# tssA2 – rhodanese domain protein in Haloferax volcanii [HVO_0024]

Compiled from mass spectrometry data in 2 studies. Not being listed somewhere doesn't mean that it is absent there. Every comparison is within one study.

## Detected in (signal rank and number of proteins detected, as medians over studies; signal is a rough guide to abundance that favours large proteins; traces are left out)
* cultured cells  no. 160 of 2200 (1 study)

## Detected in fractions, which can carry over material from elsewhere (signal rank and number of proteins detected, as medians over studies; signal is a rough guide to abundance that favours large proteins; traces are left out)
* cultured cells, soluble fraction  no. 84 of 2200 (1 study)
* cultured cells, membranes  no. 250 of 2200 (1 study)